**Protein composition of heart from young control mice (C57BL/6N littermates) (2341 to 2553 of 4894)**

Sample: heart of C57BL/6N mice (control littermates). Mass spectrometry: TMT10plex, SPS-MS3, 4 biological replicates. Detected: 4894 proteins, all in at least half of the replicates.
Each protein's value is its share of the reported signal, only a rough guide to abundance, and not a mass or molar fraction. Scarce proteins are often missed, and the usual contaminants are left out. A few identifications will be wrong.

| Symbol | Name | Amount (ppm) |
| --- | --- | --- |
| Sh2d4a | SH2 domain-containing protein 4A | 39 |
| Mndal | Myeloid nuclear differentiation antigen like | 39 |
| Dusp23 | Dual specificity protein phosphatase 23 | 39 |
| Dap3 | Small ribosomal subunit protein mS29 | 39 |
| Sfswap | Splicing factor, suppressor of white-apricot homolog | 39 |
| Zcchc8 | Zinc finger CCHC domain-containing protein 8 | 39 |
| Chmp1b2 | Charged multivesicular body protein 1B2 | 39 |
| Ankrd40 | Ankyrin repeat domain-containing protein 40 | 39 |
| Chmp5 | Charged multivesicular body protein 5 | 39 |
| Ag2 | Uncharacterized protein C11orf96 homolog | 39 |
| Gtf2f1 | General transcription factor IIF subunit 1 | 39 |
| Tprg1l | Tumor protein p63-regulated gene 1-like protein | 39 |
| S100a16 | Protein S100-A16 | 38 |
| Shc1 | SHC-transforming protein 1 | 38 |
| Lmod1 | Leiomodin-1 | 38 |
| Otud7b | OTU domain-containing protein 7B | 38 |
| Psmd10 | 26S proteasome non-ATPase regulatory subunit 10 | 38 |
| Hddc2 | 5'-deoxynucleotidase HDDC2 | 38 |
| Ccs | Copper chaperone for superoxide dismutase | 38 |
| Pom121 | Nuclear envelope pore membrane protein POM 121 | 38 |
| Wfs1 | Wolframin | 38 |
| Prkab1 | 5'-AMP-activated protein kinase subunit beta-1 | 38 |
| Fam120c | Constitutive coactivator of PPAR-gamma-like protein 2 | 38 |
| Brk1 | Protein BRICK1 | 38 |
| Ifi35 | Interferon-induced 35 kDa protein homolog | 38 |
| Col4a1 | Collagen alpha-1(IV) chain | 38 |
| Gosr2 | Golgi SNAP receptor complex member 2 | 38 |
| Ppp2r3a | 3222402P14Rik protein | 38 |
| Ccdc9 | Coiled-coil domain-containing protein 9 | 38 |
| Ppp1r3d | Protein phosphatase 1 regulatory subunit | 38 |
| Fgfr1op2 | FGFR1 oncogene partner 2 homolog | 38 |
| Cygb | Cytoglobin | 38 |
| Samd4a | Protein Smaug homolog 1 | 38 |
| Tesc | Calcineurin B homologous protein 3 | 38 |
| Ppp1r13b | Apoptosis-stimulating of p53 protein 1 | 38 |
| Fkbp9 | Peptidyl-prolyl cis-trans isomerase FKBP9 | 38 |
| Ube3a | Ubiquitin-protein ligase E3A | 38 |
| Mrpl21 | Large ribosomal subunit protein bL21m | 38 |
| Rab10 | Ras-related protein Rab-10 | 38 |
| Fdx2 | Ferredoxin-2, mitochondrial | 38 |
| Nosip | Nitric oxide synthase-interacting protein | 38 |
| Mical1 | [F-actin]-monooxygenase MICAL1 | 38 |
| Ptprm | Receptor-type tyrosine-protein phosphatase mu | 38 |
| Sar1a | Small COPII coat GTPase SAR1A | 38 |
| Ufc1 | Ubiquitin-fold modifier-conjugating enzyme 1 | 37 |
| Sfxn3 | Sideroflexin-3 | 37 |
| RtcA | RNA 3'-terminal phosphate cyclase | 37 |
| Ahnak2 |  | 37 |
| Chmp2b | Charged multivesicular body protein 2b | 37 |
| Scrn3 | Secernin-3 | 37 |
| Ctsz | Cathepsin Z | 37 |
| Adipoq | Adiponectin | 37 |
| Zmynd8 | Zinc finger, MYND-type containing 8 | 37 |
| Ppp1r18 | Phostensin | 37 |
| Sf3b4 | Splicing factor 3B subunit 4 | 37 |
| Celf2 | CUGBP, Elav-like family member 2 | 37 |
| Umps | Uridine 5'-monophosphate synthase | 37 |
| Txndc17 | Thioredoxin domain-containing protein 17 | 37 |
| Ap3d1 | AP-3 complex subunit delta-1 | 37 |
| Usp19 | Ubiquitin carboxyl-terminal hydrolase 19 | 37 |
| Afg3l1 | Mitochondrial inner membrane m-AAA protease component AFG3L1 | 37 |
| Mta1 | Metastasis-associated protein MTA1 | 37 |
| Nelfa | Negative elongation factor A | 37 |
| Atp6v1g1 | V-type proton ATPase subunit G 1 | 37 |
| Osgep | tRNA N6-adenosine threonylcarbamoyltransferase | 36 |
| Gpcpd1 | Glycerophosphocholine phosphodiesterase GPCPD1 | 36 |
| Bud31 | Protein BUD31 homolog | 36 |
| Tcp11l2 | T-complex protein 11-like protein 2 | 36 |
| Pdcd10 | Programmed cell death protein 10 | 36 |
| Arpp19 | cAMP-regulated phosphoprotein 19 | 36 |
| Gpld1 | Phosphatidylinositol-glycan-specific phospholipase D | 36 |
| Stx7 | Syntaxin-7 | 36 |
| Kctd12 | BTB/POZ domain-containing protein KCTD12 | 36 |
| Rexo4 | RNA exonuclease 4 | 36 |
| Washc1 | WASH complex subunit 1 | 36 |
| Nqo1 | NAD(P)H dehydrogenase [quinone] 1 | 36 |
| Rbp7 | Retinoid-binding protein 7 | 36 |
| Rpl37 | Large ribosomal subunit protein eL37 | 36 |
| Trip6 | Thyroid receptor-interacting protein 6 | 36 |
| Usp13 | Ubiquitin carboxyl-terminal hydrolase 13 | 36 |
| Vps28 | Vacuolar protein sorting-associated protein 28 homolog | 36 |
| Tsnax | Translin-associated protein X | 36 |
| Scyl2 | SCY1-like protein 2 | 36 |
| Htatsf1 | 17S U2 SnRNP complex component HTATSF1 | 36 |
| Lgals7 | Galectin | 36 |
| Sars2 | Serine--tRNA ligase, mitochondrial | 36 |
| Eng | Endoglin | 36 |
| Kif2a | Kinesin-like protein KIF2A | 36 |
| Sirt3 | NAD-dependent protein deacetylase sirtuin-3 | 36 |
| Snrpa | U1 small nuclear ribonucleoprotein A | 36 |
| Tmlhe | Trimethyllysine dioxygenase, mitochondrial | 36 |
| Mri1 | Methylthioribose-1-phosphate isomerase | 36 |
| Stau2 | Double-stranded RNA-binding protein Staufen homolog 2 | 36 |
| Ccdc91 | Coiled-coil domain-containing protein 91 | 36 |
| Inpp1 | Inositol polyphosphate 1-phosphatase | 36 |
| Mast2 | Microtubule-associated serine/threonine-protein kinase 2 | 36 |
| Grb14 | Growth factor receptor-bound protein 14 | 36 |
| Itpkb | Kinase | 35 |
| Rgs10 | Regulator of G-protein signaling 10 | 35 |
| Sdf2 | Stromal cell-derived factor 2 | 35 |
| Rars2 | Probable arginine--tRNA ligase, mitochondrial | 35 |
| Dctn6 | Dynactin subunit 6 | 35 |
| Mrpl54 | Large ribosomal subunit protein mL54 | 35 |
| Parvb | Beta-parvin | 35 |
| Dcaf6 | DDB1- and CUL4-associated factor 6 | 35 |
| Trim32 | E3 ubiquitin-protein ligase TRIM32 | 35 |
| Ctnnbl1 | Beta-catenin-like protein 1 | 35 |
| Vps26a | Vacuolar protein sorting-associated protein 26A | 35 |
| Nkx2-5 | Homeobox protein Nkx-2.5 | 35 |
| Atp6v1c1 | V-type proton ATPase subunit C 1 | 35 |
| Nkiras2 | NF-kappa-B inhibitor-interacting Ras-like protein 2 | 35 |
| Fadd | FAS-associated death domain protein | 35 |
| Gucy1b1 | Guanylate cyclase soluble subunit beta-1 | 35 |
| Mcam | Cell surface glycoprotein MUC18 | 35 |
| Irf2bp1 | Interferon regulatory factor 2-binding protein 1 | 35 |
| Gatb | Glutamyl-tRNA(Gln) amidotransferase subunit B, mitochondrial | 35 |
| Akr1b10 | aldose reductase | 35 |
| Kdm3b | Lysine-specific demethylase 3B | 35 |
| Ntpcr | Cancer-related nucleoside-triphosphatase homolog | 35 |
| Snx15 | Sorting nexin-15 | 35 |
| Mad1l1 | Mitotic spindle assembly checkpoint protein MAD1 | 35 |
| Pptc7 | Protein phosphatase PTC7 homolog | 35 |
| Afg2a | ATPase family gene 2 protein homolog A | 35 |
| Zranb2 | Zinc finger Ran-binding domain-containing protein 2 | 35 |
| Arhgap21 | Rho GTPase-activating protein 21 | 35 |
| Rbm7 | RNA-binding protein 7 | 35 |
| Mob4 | MOB-like protein phocein | 35 |
| Chchd5 | Coiled-coil-helix-coiled-coil-helix domain-containing protein 5 | 35 |
| Sqstm1 | Sequestosome-1 | 35 |
| Psmd14 | 26S proteasome non-ATPase regulatory subunit 14 | 35 |
| Vtn | Vitronectin | 34 |
| Mrpl18 | Large ribosomal subunit protein uL18m | 34 |
| Gnb1 | Guanine nucleotide-binding protein G(I)/G(S)/G(T) subunit beta-1 | 34 |
| P4ha2 | Prolyl 4-hydroxylase subunit alpha-2 | 34 |
| Phactr4 | Phosphatase and actin regulator 4 | 34 |
| Mcrip2 | MAPK regulated corepressor interacting protein 2 | 34 |
| Nln | Neurolysin, mitochondrial | 34 |
| Phf2 | Lysine-specific demethylase PHF2 | 34 |
| Stx12 | Syntaxin-12 | 34 |
| Cdc37l1 | Hsp90 co-chaperone Cdc37-like 1 | 34 |
| Syf2 | Pre-mRNA-splicing factor SYF2 | 34 |
| Ptgr3 | Prostaglandin reductase-3 | 34 |
| Ubac1 | Ubiquitin-associated domain-containing protein 1 | 34 |
| Cttnbp2nl | CTTNBP2 N-terminal-like protein | 34 |
| Rbm4 | RNA-binding protein 4 | 34 |
| Rbm22 | Pre-mRNA-splicing factor RBM22 | 34 |
| Tbc1d10b | TBC1 domain family member 10B | 34 |
| Lyrm7 | Complex III assembly factor LYRM7 | 34 |
| Emc8 | ER membrane protein complex subunit 8 | 34 |
| Dvl3 | Segment polarity protein dishevelled homolog DVL-3 | 34 |
| Mrps25 | Small ribosomal subunit protein mS25 | 34 |
| Wdr5 | WD repeat-containing protein 5 | 34 |
| Magoh/Magohb | Protein mago nashi homolog | 34 |
| Carnmt1 | Carnosine N-methyltransferase | 34 |
| Ddost | Dolichyl-diphosphooligosaccharide--protein glycosyltransferase 48 kDa subunit | 34 |
| Osbpl9 | Oxysterol-binding protein-related protein 9 | 34 |
| Camk1 | Calcium/calmodulin-dependent protein kinase type 1 | 34 |
| Vps45 | Vacuolar protein sorting-associated protein 45 | 34 |
| Ddx3y | ATP-dependent RNA helicase DDX3Y | 34 |
| Mipep | Mitochondrial intermediate peptidase | 33 |
| Csnk1a1 | Casein kinase I isoform alpha | 33 |
| Usp10 | Ubiquitin carboxyl-terminal hydrolase 10 | 33 |
| Ebna1bp2 | Probable rRNA-processing protein EBP2 | 33 |
| Ddx19b | RNA helicase | 33 |
| Dis3 | Exosome complex exonuclease RRP44 | 33 |
| H2ax | Histone H2AX | 33 |
| Dhx29 | ATP-dependent RNA helicase DHX29 | 33 |
| Psme3ip1 | PSME3-interacting protein | 33 |
| Akt1 | RAC-alpha serine/threonine-protein kinase | 33 |
| Uba5 | Ubiquitin-like modifier-activating enzyme 5 | 33 |
| Lbh | Protein LBH | 33 |
| Gapvd1 | GTPase-activating protein and VPS9 domain-containing protein 1 | 33 |
| Prkcd | Protein kinase C delta type | 33 |
| Snx27 | Sorting nexin-27 | 33 |
| Mpc1 | Mitochondrial pyruvate carrier 1 | 33 |
| Erg | Transcriptional regulator ERG | 33 |
| Pgrmc2 | Membrane-associated progesterone receptor component 2 | 33 |
| Rab5b | Ras-related protein Rab-5B | 33 |
| Sms | Spermine synthase | 33 |
| Gga2 | ADP-ribosylation factor-binding protein GGA2 | 33 |
| Vwa1 | von Willebrand factor A domain-containing protein 1 | 33 |
| Dnmt1 | DNA (cytosine-5)-methyltransferase 1 | 33 |
| Mapk14 | Mitogen-activated protein kinase 14 | 33 |
| B2m | Beta-2-microglobulin | 33 |
| Sh3bgrl3 | SH3 domain-binding glutamic acid-rich-like protein 3 | 33 |
| Bcl7a | B-cell CLL/lymphoma 7 protein family member A | 32 |
| Cdk2 | Cyclin-dependent kinase 2 | 32 |
| Zc3h13 | Zinc finger CCCH domain-containing protein 13 | 32 |
| Os9 | Protein OS-9 | 32 |
| Asah1 | Acid ceramidase | 32 |
| Cpeb4 | Cytoplasmic polyadenylation element-binding protein 4 | 32 |
| Acap2 | Arf-GAP with coiled-coil, ANK repeat and PH domain-containing protein 2 | 32 |
| Nek9 | Serine/threonine-protein kinase Nek9 | 32 |
| Clec3b | Tetranectin | 32 |
| Champ1 | Chromosome alignment-maintaining phosphoprotein 1 | 32 |
| Gatad2a | Transcriptional repressor p66 alpha | 32 |
| Gulp1 | PTB domain-containing engulfment adapter protein 1 | 32 |
| Epb41l1 | Band 4.1-like protein 1 | 32 |
| Asap2 | Arf-GAP with SH3 domain, ANK repeat and PH domain-containing protein 2 | 32 |
| Wwc2 | Protein WWC2 | 32 |
| Niban1 | Protein Niban 1 | 32 |
| Slc2a4 | Solute carrier family 2, facilitated glucose transporter member 4 | 32 |
| Kpna6 | Importin subunit alpha-7 | 32 |
| Itih5 | Inter-alpha-trypsin inhibitor heavy chain H5 | 32 |
| Smu1 | WD40 repeat-containing protein SMU1 | 32 |
| Fnbp1 | Formin-binding protein 1 | 32 |
| Iws1 | Protein IWS1 homolog | 32 |
| Septin4 | Septin-4 | 32 |
| Leo1 | RNA polymerase-associated protein LEO1 | 32 |
| Fam107b | Protein FAM107B | 32 |
| Nrdc | Nardilysin | 32 |
| Bacc1 | BPTF-associated chromatin complex component 1 | 32 |
| Dtd2 | D-aminoacyl-tRNA deacylase 2 | 32 |